## Neurospora crassa Myosin-2 (NCU01440) [V5INB2]

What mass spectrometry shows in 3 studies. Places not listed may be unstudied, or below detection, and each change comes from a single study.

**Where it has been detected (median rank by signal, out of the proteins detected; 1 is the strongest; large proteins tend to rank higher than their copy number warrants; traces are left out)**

- mycelium  rank 260 of 3600 (1 study)
- cultured cells  rank 510 of 3200 (2 studies, 320 to 700)
- conidia  rank 1200 of 3600 (1 study)